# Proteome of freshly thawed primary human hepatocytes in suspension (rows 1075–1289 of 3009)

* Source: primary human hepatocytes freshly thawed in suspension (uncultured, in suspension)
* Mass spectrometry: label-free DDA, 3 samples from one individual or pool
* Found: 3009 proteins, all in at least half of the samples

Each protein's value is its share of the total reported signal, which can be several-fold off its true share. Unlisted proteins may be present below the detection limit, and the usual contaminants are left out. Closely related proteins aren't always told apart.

Rank	Gene	Description	Amount (ppm)	Found in
1075	SQOR	Sulfide:quinone oxidoreductase, mitochondrial	110	3/3
1076	AHSA1	Activator of 90 kDa heat shock protein ATPase homolog 1	110	3/3
1077	RNPEP	Aminopeptidase B	110	3/3
1078	AMACR	Alpha-methylacyl-CoA racemase	110	3/3
1079	SRSF7	Serine/arginine-rich splicing factor 7	110	3/3
1080	YARS1	Tyrosine--tRNA ligase, cytoplasmic	110	3/3
1081	GGCX	Vitamin K-dependent gamma-carboxylase	110	3/3
1082	USO1	General vesicular transport factor p115	110	3/3
1083	GCHFR	GTP cyclohydrolase 1 feedback regulatory protein	110	3/3
1084	PAFAH1B2	Platelet-activating factor acetylhydrolase IB subunit alpha2	110	3/3
1085	ACACB	Acetyl-CoA carboxylase 2	110	3/3
1086	TPP2	Tripeptidyl-peptidase 2	110	3/3
1087	RDX	Radixin	110	3/3
1088	RHOA	Transforming protein RhoA	110	3/3
1089	DECR2	Peroxisomal 2,4-dienoyl-CoA reductase [(3E)-enoyl-CoA-producing]	110	3/3
1090	ADSL	Adenylosuccinate lyase	110	3/3
1091	PGM3	Phosphoacetylglucosamine mutase	110	3/3
1092	GLB1	Beta-galactosidase	110	3/3
1093	VPS35	Vacuolar protein sorting-associated protein 35	110	3/3
1094	CYB5B	Cytochrome b5 type B	110	3/3
1095	UROD	Uroporphyrinogen decarboxylase	110	3/3
1096	ALYREF	THO complex subunit 4	110	3/3
1097	SNRPD3	Small nuclear ribonucleoprotein Sm D3	110	3/3
1098	FUS	RNA-binding protein FUS	110	3/3
1099	BCAP31	B-cell receptor-associated protein 31	110	3/3
1100	KHDRBS1	KH domain-containing, RNA-binding, signal transduction-associated protein 1	110	3/3
1101	NAXE	NAD(P)H-hydrate epimerase	110	3/3
1102	SRP14	Signal recognition particle 14 kDa protein	110	3/3
1103	NDUFA8	NADH dehydrogenase [ubiquinone] 1 alpha subcomplex subunit 8	110	3/3
1104	DNM2	Dynamin-2	110	3/3
1105	STARD10	START domain-containing protein 10	110	3/3
1106	COX7C	Cytochrome c oxidase subunit 7C, mitochondrial	110	2/3
1107	ITGB1	Integrin beta-1	110	3/3
1108	MRPL12	Large ribosomal subunit protein bL12m	110	3/3
1109	TPMT	Thiopurine S-methyltransferase	110	3/3
1110	CDH2	Cadherin-2	110	3/3
1111	NDUFS8	NADH dehydrogenase [ubiquinone] iron-sulfur protein 8, mitochondrial	110	3/3
1112	NDUFB4	NADH dehydrogenase [ubiquinone] 1 beta subcomplex subunit 4	110	3/3
1113	GART	Trifunctional purine biosynthetic protein adenosine-3	110	3/3
1114	RBMX	RNA-binding motif protein, X chromosome	110	3/3
1115	SCARB1	Scavenger receptor class B member 1	110	3/3
1116	SKP1	S-phase kinase-associated protein 1	110	3/3
1117	NACA	Nascent polypeptide-associated complex subunit alpha, muscle-specific form	110	3/3
1118	VTN	Vitronectin	110	3/3
1119	ARPC1B	Actin-related protein 2/3 complex subunit 1B	100	3/3
1120	POP1	Ribonucleases P/MRP protein subunit POP1	100	2/3
1121	CYP51A1	Lanosterol 14-alpha demethylase	100	3/3
1122	APOC2	Apolipoprotein C-II	100	3/3
1123	DERL1	Derlin-1	100	3/3
1124	ILF3	Interleukin enhancer-binding factor 3	100	3/3
1125	CAPZA1	F-actin-capping protein subunit alpha-1	100	3/3
1126	DDX1	ATP-dependent RNA helicase DDX1	100	3/3
1127	ARPC3	Actin-related protein 2/3 complex subunit 3	100	3/3
1128	THNSL1	Threonine synthase-like 1	100	3/3
1129	MGMT	Methylated-DNA--protein-cysteine methyltransferase	100	3/3
1130	CNPY2	Protein canopy homolog 2	100	3/3
1131	APOH	Beta-2-glycoprotein 1	100	3/3
1132	PSMD4	26S proteasome non-ATPase regulatory subunit 4	100	3/3
1133	DSTN	Destrin	100	3/3
1134	SRPRA	Signal recognition particle receptor subunit alpha	100	3/3
1135	HDAC6	Protein deacetylase HDAC6	100	3/3
1136	SPTBN2	Spectrin beta chain, non-erythrocytic 2	100	3/3
1137	HLA-A	HLA class I histocompatibility antigen, A alpha chain	100	3/3
1138	GC	Vitamin D-binding protein	100	3/3
1139	UGT1A3	UDP-glucuronosyltransferase 1A3	100	3/3
1140	PSMC1	26S proteasome regulatory subunit 4	100	3/3
1141	ACTR1B	Beta-centractin	100	3/3
1142	EIF3F	Eukaryotic translation initiation factor 3 subunit F	100	3/3
1143	RAB1A	Ras-related protein Rab-1A	100	3/3
1144	RMDN2	Regulator of microtubule dynamics protein 2	100	3/3
1145	RTCB	RNA-splicing ligase RtcB homolog	100	3/3
1146	RBBP9	Serine hydrolase RBBP9	100	3/3
1147	ORM2	Alpha-1-acid glycoprotein 2	100	3/3
1148	RCN1	Reticulocalbin-1	100	3/3
1149	PRKACA/PRKACB	cAMP-dependent protein kinase catalytic subunit alpha	99	3/3
1150	MT-ATP8	ATP synthase F(0) complex subunit 8	99	3/3
1151	ACP1	Low molecular weight phosphotyrosine protein phosphatase	99	3/3
1152	NDUFB10	NADH dehydrogenase [ubiquinone] 1 beta subcomplex subunit 10	99	3/3
1153	FAM114A1	Protein NOXP20	99	3/3
1154	GOLGB1	Golgin subfamily B member 1	99	3/3
1155	TMEM63A	Mechanosensitive cation channel TMEM63A	99	3/3
1156	DUSP3	Dual specificity protein phosphatase 3	98	3/3
1157	CHCHD4	Mitochondrial intermembrane space import and assembly protein 40	98	3/3
1158	HAL	Histidine ammonia-lyase	98	3/3
1159	ELOC	Elongin-C	98	3/3
1160	TM7SF2	Delta(14)-sterol reductase TM7SF2	98	3/3
1161	CYP3A7	Cytochrome P450 3A7	97	3/3
1162	PRKAR1A	cAMP-dependent protein kinase type I-alpha regulatory subunit	97	3/3
1163	ABCA6	ATP-binding cassette sub-family A member 6	97	3/3
1164	VWA8	von Willebrand factor A domain-containing protein 8	97	3/3
1165	PITRM1	Presequence protease, mitochondrial	97	3/3
1166	CES3	Carboxylesterase 3	97	3/3
1167	PTGR2	Prostaglandin reductase 2	97	3/3
1168	OGDHL	2-oxoglutarate dehydrogenase-like, mitochondrial	97	3/3
1169	DNAJA2	DnaJ homolog subfamily A member 2	96	3/3
1170	UGT2A3	UDP-glucuronosyltransferase 2A3	96	3/3
1171	SEPTIN2	Septin-2	96	3/3
1172	VARS1	Valine--tRNA ligase	96	3/3
1173	ITGA1	Integrin alpha-1	96	3/3
1174	EIF1	Eukaryotic translation initiation factor 1	96	3/3
1175	ATL3	Atlastin-3	96	3/3
1176	PTPA	Serine/threonine-protein phosphatase 2A activator	95	3/3
1177	SUMF2	Inactive C-alpha-formylglycine-generating enzyme 2	95	3/3
1178	TBL2	Transducin beta-like protein 2	95	3/3
1179	POLDIP2	Polymerase delta-interacting protein 2	95	3/3
1180	ARPC4	Actin-related protein 2/3 complex subunit 4	95	3/3
1181	NQO2	Ribosyldihydronicotinamide dehydrogenase [quinone]	95	3/3
1182	TFR2	Transferrin receptor protein 2	94	3/3
1183	RBM25	RNA-binding protein 25	94	3/3
1184	SLC39A7	Zinc transporter SLC39A7	94	3/3
1185	GK/GK3	Glycerol kinase	94	3/3
1186	CFB	Complement factor B	93	3/3
1187	SERPINC1	Antithrombin-III	93	3/3
1188	RSU1	Ras suppressor protein 1	93	3/3
1189	RAB2A/RAB2B	Ras-related protein Rab-2A	93	3/3
1190	S100A8	Protein S100-A8	93	3/3
1191	APOOL	MICOS complex subunit MIC27	93	3/3
1192	HDHD2	Haloacid dehalogenase-like hydrolase domain-containing protein 2	93	3/3
1193	SHPK	Sedoheptulokinase	93	3/3
1194	DAD1	Dolichyl-diphosphooligosaccharide--protein glycosyltransferase subunit DAD1	93	3/3
1195	USP24	Ubiquitin carboxyl-terminal hydrolase 24	93	3/3
1196	ABCB7	Iron-sulfur clusters transporter ABCB7, mitochondrial	93	3/3
1197	PSMD13	26S proteasome non-ATPase regulatory subunit 13	93	3/3
1198	UBE2K	Ubiquitin-conjugating enzyme E2 K	92	3/3
1199	COQ6	Ubiquinone biosynthesis monooxygenase COQ6, mitochondrial	92	3/3
1200	SEC24C	Protein transport protein Sec24C	92	3/3
1201	PDCD6IP	Programmed cell death 6-interacting protein	92	3/3
1202	RAB8A	Ras-related protein Rab-8A	92	3/3
1203	SLC25A22	Mitochondrial glutamate carrier 1	92	3/3
1204	PLIN1	Perilipin-1	92	3/3
1205	MTDH	Protein LYRIC	92	3/3
1206	STIP1	Stress-induced-phosphoprotein 1	92	3/3
1207	COA6	Cytochrome c oxidase assembly factor 6 homolog	91	3/3
1208	SSR3	Translocon-associated protein subunit gamma	91	3/3
1209	PMPCB	Mitochondrial-processing peptidase subunit beta	91	3/3
1210	CTTN	Src substrate cortactin	91	3/3
1211	AFG3L2	Mitochondrial inner membrane m-AAA protease component AFG3L2	91	3/3
1212	UAP1	UDP-N-acetylhexosamine pyrophosphorylase	91	3/3
1213	SERPING1	Plasma protease C1 inhibitor	91	3/3
1214	RPA3	Replication protein A 14 kDa subunit	91	3/3
1215	MOV10	Helicase MOV-10	90	3/3
1216	DDX46	Probable ATP-dependent RNA helicase DDX46	90	3/3
1217	F11R	Junctional adhesion molecule A	90	3/3
1218	SRSF3	Serine/arginine-rich splicing factor 3	90	2/3
1219	PSMD5	26S proteasome non-ATPase regulatory subunit 5	90	3/3
1220	RBKS	Ribokinase	90	3/3
1221	NUDT12	NAD-capped RNA hydrolase NUDT12	89	3/3
1222	PRPSAP1	Phosphoribosyl pyrophosphate synthase-associated protein 1	89	3/3
1223	SPCS2	Signal peptidase complex subunit 2	89	3/3
1224	PDZK1/PDZK1P1	Na(+)/H(+) exchange regulatory cofactor NHE-RF3	89	3/3
1225	AP1M1	AP-1 complex subunit mu-1	89	3/3
1226	NDUFB1	NADH dehydrogenase [ubiquinone] 1 beta subcomplex subunit 1	89	3/3
1227	ARMT1	Damage-control phosphatase ARMT1	89	3/3
1228	CHCHD3	MICOS complex subunit MIC19	89	3/3
1229	EIF4G1	Eukaryotic translation initiation factor 4 gamma 1	89	3/3
1230	BPNT1	3'(2'),5'-bisphosphate nucleotidase 1	89	3/3
1231	AIMP2	Aminoacyl tRNA synthase complex-interacting multifunctional protein 2	88	3/3
1232	BZW1	eIF5-mimic protein 2	88	3/3
1233	ISG15	Ubiquitin-like protein ISG15	88	3/3
1234	PFKFB1	6-phosphofructo-2-kinase/fructose-2,6-bisphosphatase 1	88	3/3
1235	STIM1	Stromal interaction molecule 1	87	3/3
1236	TIMM44	Mitochondrial import inner membrane translocase subunit TIM44	87	3/3
1237	LRP1	Prolow-density lipoprotein receptor-related protein 1	87	3/3
1238	OTUB1	Ubiquitin thioesterase OTUB1	87	3/3
1239	B2M	Beta-2-microglobulin	87	3/3
1240	CPNE3	Copine-3	87	3/3
1241	CORO1C	Coronin-1C	87	3/3
1242	VNN1	Pantetheinase	87	3/3
1243	PDCD6	Programmed cell death protein 6	86	3/3
1244	PALM3	Paralemmin-3	86	3/3
1245	SNU13	NHP2-like protein 1	85	3/3
1246	LPP	Lipoma-preferred partner	85	3/3
1247	SEPTIN9	Septin-9	85	3/3
1248	DDRGK1	DDRGK domain-containing protein 1	85	3/3
1249	ACAD10	Acyl-CoA dehydrogenase family member 10	84	3/3
1250	ACTR2	Actin-related protein 2	84	3/3
1251	UCHL3	Ubiquitin carboxyl-terminal hydrolase isozyme L3	84	3/3
1252	SULT1E1	Sulfotransferase 1E1	84	3/3
1253	PLG	Plasminogen	84	3/3
1254	LRRC47	Leucine-rich repeat-containing protein 47	84	3/3
1255	DNAJB11	DnaJ homolog subfamily B member 11	84	3/3
1256	UMPS	Uridine 5'-monophosphate synthase	84	3/3
1257	PSMC5	26S proteasome regulatory subunit 8	84	3/3
1258	FXN	Frataxin, mitochondrial	84	3/3
1259	OPLAH	5-oxoprolinase	83	3/3
1260	DHRS3	Short-chain dehydrogenase/reductase 3	83	3/3
1261	PPIF	Peptidyl-prolyl cis-trans isomerase F, mitochondrial	83	3/3
1262	PSMD12	26S proteasome non-ATPase regulatory subunit 12	83	3/3
1263	BIN1	Myc box-dependent-interacting protein 1	83	3/3
1264	ASAH1	Acid ceramidase	83	3/3
1265	FN3K	Fructosamine-3-kinase	82	3/3
1266	TSTD1	Thiosulfate:glutathione sulfurtransferase	82	3/3
1267	TXLNA	Alpha-taxilin	82	3/3
1268	SLC38A3	Sodium-coupled neutral amino acid transporter 3	82	3/3
1269	IPO5	Importin-5	81	3/3
1270	PREB	Guanine nucleotide-exchange factor SEC12	81	3/3
1271	TRIM25	E3 ubiquitin/ISG15 ligase TRIM25	80	3/3
1272	PRPF19	Pre-mRNA-processing factor 19	80	3/3
1273	LMNB1	Lamin-B1	80	3/3
1274	CRYM	Ketimine reductase mu-crystallin	80	3/3
1275	KARS1	Lysine--tRNA ligase	80	3/3
1276	RPL35A	Large ribosomal subunit protein eL33	80	3/3
1277	SEL1L	Protein sel-1 homolog 1	80	3/3
1278	APOA2	Apolipoprotein A-II	80	3/3
1279	EXOC2	Exocyst complex component 2	80	2/3
1280	CHID1	Chitinase domain-containing protein 1	80	3/3
1281	SRSF6	Serine/arginine-rich splicing factor 6	79	2/3
1282	NUMA1	Nuclear mitotic apparatus protein 1	79	3/3
1283	SDF2L1	Stromal cell-derived factor 2-like protein 1	79	3/3
1284	KTN1	Kinectin	79	3/3
1285	SAT2	Thialysine N-epsilon-acetyltransferase	79	3/3
1286	TMED4	Transmembrane emp24 domain-containing protein 4	79	3/3
1287	STX4	Syntaxin-4	79	3/3
1288	SSBP1	Single-stranded DNA-binding protein, mitochondrial	79	3/3
1289	CPQ	Carboxypeptidase Q	78	3/3